BCAT2 Branched-chain-amino-acid aminotransferase in Equus caballus

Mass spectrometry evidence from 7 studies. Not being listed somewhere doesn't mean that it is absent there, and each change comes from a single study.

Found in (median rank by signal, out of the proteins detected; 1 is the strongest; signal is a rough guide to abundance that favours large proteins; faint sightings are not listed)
- left atrium — no. 520 of 3100 (3 studies, 470 to 1100)
- right atrium — no. 650 of 3900 (2 studies, 460 to 840)
- left ventricle — no. 730 of 3600 (2 studies, 520 to 940)
- right ventricle — no. 870 of 4600 (1 study)
- superficial digital flexor tendon — no. 950 of 4600 (1 study)
- common digital extensor tendon — no. 920 of 3800 (1 study)
- deep digital flexor tendon — no. 1200 of 3900 (1 study)
- endometrium — no. 1000 of 2000 (1 study)
- myofibroblasts — no. 1400 of 3200 (1 study)
- articular cartilage — no. 1600 of 3000 (1 study)